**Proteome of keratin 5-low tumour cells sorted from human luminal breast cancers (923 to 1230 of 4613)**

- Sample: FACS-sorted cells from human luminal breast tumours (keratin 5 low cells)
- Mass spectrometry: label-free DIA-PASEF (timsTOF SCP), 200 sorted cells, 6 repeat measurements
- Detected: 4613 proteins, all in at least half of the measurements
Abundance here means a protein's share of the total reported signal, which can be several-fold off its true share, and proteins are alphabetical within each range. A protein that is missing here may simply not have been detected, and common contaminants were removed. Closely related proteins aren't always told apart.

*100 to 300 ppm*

| Symbol | Accession |
| --- | --- |
| ABCB10 | Q9NRK6 |
| ACAA2 | P42765 |
| ACAD9 | Q9H845 |
| ACADS | P16219 |
| ACIN1 | Q9UKV3 |
| ACLY | P53396 |
| ACOT7 | O00154 |
| ACSL1 | P33121 |
| ACTL6A | O96019 |
| ACTN3 | Q08043 |
| ADAM10 | O14672 |
| ADPRS | Q9NX46 |
| AIMP1 | Q12904 |
| AKAP1 | Q92667 |
| AKR1A1 | P14550 |
| AKR1E2 | Q96JD6 |
| AKR7A3 | O95154 |
| ALCAM | Q13740 |
| AP2M1 | Q96CW1 |
| AP2S1 | P53680 |
| APRT | P07741 |
| ARCN1 | P48444 |
| ARFIP1 | P53367 |
| ARHGAP1 | Q07960 |
| ARMC10 | Q8N2F6 |
| ARPC2 | O15144 |
| ARPC3 | O15145 |
| ARPC4 | P59998 |
| ATAD3A | Q9NVI7 |
| ATIC | P31939 |
| ATP1A4 | Q13733 |
| ATP5F1E | P56381 |
| ATP6V1B2 | P21281 |
| B4GALT1 | P15291 |
| CAND1 | Q86VP6 |
| CAPNS1 | P04632 |
| CCAR1 | Q8IX12 |
| CCT2 | P78371 |
| CCT5 | P48643 |
| CCT6A | P40227 |
| CD47 | Q08722 |
| CDC37 | Q16543 |
| CDC5L | Q99459 |
| CDIPT | O14735 |
| CELF1 | Q92879 |
| CHD4 | Q14839 |
| CHD5 | Q8TDI0 |
| CHERP | Q8IWX8 |
| CISD1 | Q9NZ45 |
| CLTA | P09496 |
| CMAS | Q8NFW8 |
| CMPK1 | P30085 |
| CMTR1 | Q8N1G2 |
| COA3 | Q9Y2R0 |
| COA6 | Q5JTJ3 |
| COPB1 | P53618 |
| COPB2 | P35606 |
| CPSF6 | Q16630 |
| CSNK1A1 | P48729 |
| CSNK2A1 | P68400 |
| CTBP2 | P56545 |
| CTSB | P07858 |
| CTTN | Q14247 |
| DDRGK1 | Q96HY6 |
| DDX50 | Q9BQ39 |
| DDX6 | P26196 |
| DECR2 | Q9NUI1 |
| DEK | P35659 |
| DHCR24 | Q15392 |
| DHCR7 | Q9UBM7 |
| DHRS1 | Q96LJ7 |
| DHRS4 | Q9BTZ2 |
| DNAJA1 | P31689 |
| DNAJC19 | Q96DA6 |
| DPM1 | O60762 |
| DTYMK | P23919 |
| DYNC1H1 | Q14204 |
| EBNA1BP2 | Q99848 |
| EFHD1 | Q9BUP0 |
| EIF4H | Q15056 |
| ELMOD2 | Q8IZ81 |
| EMD | P50402 |
| EMG1 | Q92979 |
| ENY2 | Q9NPA8 |
| EPCAM | P16422 |
| ERAP1 | Q9NZ08 |
| ERO1A | Q96HE7 |
| ESYT1 | Q9BSJ8 |
| FAAH | O00519 |
| FAHD2B | Q6P2I3 |
| FAM171A2 | A8MVW0 |
| FHIT | P49789 |
| FHL2 | Q14192 |
| FIP1L1 | Q6UN15 |
| FLOT1 | O75955 |
| FUS | P35637 |
| FXR1 | P51114 |
| GADD45GIP1 | Q8TAE8 |
| GATD3B | A0A0B4J2D5 |
| GFUS | Q13630 |
| GGH | Q92820 |
| GGT1 | P19440 |
| GHITM | Q9H3K2 |
| GNA11 | P29992 |
| GNA13 | Q14344 |
| GNAI3 | P08754 |
| GOLM1 | Q8NBJ4 |
| GRSF1 | Q12849 |
| GTF2I | P78347 |
| GTF3C5 | Q9Y5Q8 |
| GTPBP4 | Q9BZE4 |
| GUSB | P08236 |
| HARS1 | P12081 |
| HCFC1 | P51610 |
| HGS | O14964 |
| HLA-DRA | P01903 |
| HTRA2 | O43464 |
| IBA57 | Q5T440 |
| IK | Q13123 |
| IMPDH1 | P20839 |
| INTS7 | Q9NVH2 |
| JPT2 | Q9H910 |
| KPNA6 | O60684 |
| KYAT3 | Q6YP21 |
| LARS1 | Q9P2J5 |
| LEMD2 | Q8NC56 |
| LGALS3BP | Q08380 |
| LNPK | Q9C0E8 |
| LPP | Q93052 |
| LSM6 | P62312 |
| LTA4H | P09960 |
| LUC7L | Q9NQ29 |
| LYPLA2 | O95372 |
| MAGOH | P61326 |
| MAGT1 | Q9H0U3 |
| MARS1 | P56192 |
| MCEE | Q96PE7 |
| MECR | Q9BV79 |
| MGST3 | O14880 |
| MIA2 | Q96PC5 |
| MIA3 | Q5JRA6 |
| MOGS | Q13724 |
| MRPL23 | Q16540 |
| MRPL24 | Q96A35 |
| MRPL39 | Q9NYK5 |
| MRPL40 | Q9NQ50 |
| MRPL43 | Q8N983 |
| MRPL53 | Q96EL3 |
| MRPL57 | Q9BQC6 |
| MRPL58 | Q14197 |
| MRPS10 | P82664 |
| MRPS12 | O15235 |
| MRPS18A | Q9NVS2 |
| MRPS18B | Q9Y676 |
| MRPS24 | Q96EL2 |
| MRPS7 | Q9Y2R9 |
| MTARC2 | Q969Z3 |
| MTX1 | Q13505 |
| MYO1A | Q9UBC5 |
| MZB1 | Q8WU39 |
| NANS | Q9NR45 |
| NARS1 | O43776 |
| NCLN | Q969V3 |
| NCOA5 | Q9HCD5 |
| NDRG1 | Q92597 |
| NDUFA7 | O95182 |
| NDUFAF2 | Q8N183 |
| NDUFB3 | O43676 |
| NDUFB7 | P17568 |
| NDUFS4 | O43181 |
| NDUFS6 | O75380 |
| NDUFS8 | O00217 |
| NECTIN2 | Q92692 |
| NIBAN2 | Q96TA1 |
| NIT2 | Q9NQR4 |
| NOL6 | Q9H6R4 |
| NOL8 | Q76FK4 |
| NOMO1 | Q15155 |
| NTPCR | Q9BSD7 |
| NUDT21 | O43809 |
| NUP155 | O75694 |
| NUP98 | P52948 |
| OCIAD2 | Q56VL3 |
| OPA1 | O60313 |
| OXSM | Q9NWU1 |
| PA2G4 | Q9UQ80 |
| PAM16 | Q9Y3D7 |
| PCCA | P05165 |
| PDCD4 | Q53EL6 |
| PDCD6 | O75340 |
| PDCD6IP | Q8WUM4 |
| PDHX | O00330 |
| PDK3 | Q15120 |
| PEF1 | Q9UBV8 |
| PEX11B | O96011 |
| PFKP | Q01813 |
| PGM2 | Q96G03 |
| PKP3 | Q9Y446 |
| PLAT | P00750 |
| PNPT1 | Q8TCS8 |
| POFUT1 | Q9H488 |
| PPIG | Q13427 |
| PPP2R5E | Q16537 |
| PRAF2 | O60831 |
| PRKAR2A | P13861 |
| PRPF38A | Q8NAV1 |
| PRPF4 | O43172 |
| PSMA3 | P25788 |
| PSMA6 | P60900 |
| PSMB6 | P28072 |
| PSMC1 | P62191 |
| PSMD6 | Q15008 |
| PSME1 | Q06323 |
| PTGES3 | Q15185 |
| PYCR3 | Q53H96 |
| RAB25 | P57735 |
| RAB3D | O95716 |
| RAB8B | Q92930 |
| RALA | P11233 |
| RANBP2 | P49792 |
| RANGAP1 | P46060 |
| RAP1A | P62834 |
| RAVER1 | Q8IY67 |
| RB1CC1 | Q8TDY2 |
| RBM4B | Q9BQ04 |
| RDH11 | Q8TC12 |
| REEP5 | Q00765 |
| RIOX1 | Q9H6W3 |
| RNPEP | Q9H4A4 |
| RO60 | P10155 |
| RPF2 | Q9H7B2 |
| RPL28 | P46779 |
| RPL35 | P42766 |
| RPL38 | P63173 |
| RPS15 | P62841 |
| RPS23 | P62266 |
| RPS27A | P62979 |
| RSL1D1 | O76021 |
| S100A11 | P31949 |
| SACM1L | Q9NTJ5 |
| SART1 | O43290 |
| SART3 | Q15020 |
| SBF2 | Q86WG5 |
| SCARB2 | Q14108 |
| SCO2 | O43819 |
| SEC13 | P55735 |
| SEC31A | O94979 |
| SEC61B | P60468 |
| SELENBP1 | Q13228 |
| SEPTIN2 | Q15019 |
| SERPINH1 | P50454 |
| SF3B5 | Q9BWJ5 |
| SFN | P31947 |
| SGPL1 | O95470 |
| SH3D19 | Q5HYK7 |
| SLC25A10 | Q9UBX3 |
| SLC25A20 | O43772 |
| SLC25A44 | Q96H78 |
| SMARCA5 | O60264 |
| SMC1A | Q14683 |
| SNRPN | P63162 |
| SORD | Q00796 |
| SPCS2 | Q15005 |
| SPRYD4 | Q8WW59 |
| SPTAN1 | Q13813 |
| SPTBN1 | Q01082 |
| SRI | P30626 |
| SRRT | Q9BXP5 |
| SSB | P05455 |
| ST13 | P50502 |
| STRBP | Q96SI9 |
| SUOX | P51687 |
| TARS2 | Q9BW92 |
| TCERG1 | O14776 |
| TFAP2B | Q92481 |
| THOC1 | Q96FV9 |
| TIA1 | P31483 |
| TIMM10 | P62072 |
| TIMM8A | O60220 |
| TMOD3 | Q9NYL9 |
| TOLLIP | Q9H0E2 |
| TPM4 | P67936 |
| TPR | P12270 |
| TRA2B | P62995 |
| TRMT10C | Q7L0Y3 |
| TSC1 | Q92574 |
| TUBB6 | Q9BUF5 |
| TXNDC12 | O95881 |
| TXNL1 | O43396 |
| UBE2D3 | P61077 |
| UBE2V1 | Q13404 |
| UBQLN1 | Q9UMX0 |
| UBR5 | O95071 |
| UQCC2 | Q9BRT2 |
| UQCRFS1 | P47985 |
| USP1 | O94782 |
| USP7 | Q93009 |
| VARS1 | P26640 |
| VASP | P50552 |
| VPS26A | O75436 |
| VPS35 | Q96QK1 |
| VPS4A | Q9UN37 |
| WDR77 | Q9BQA1 |
| YBX1 | P67809 |
| YLPM1 | P49750 |
| YWHAE | P62258 |
| YWHAG | P61981 |
| ZNF207 | O43670 |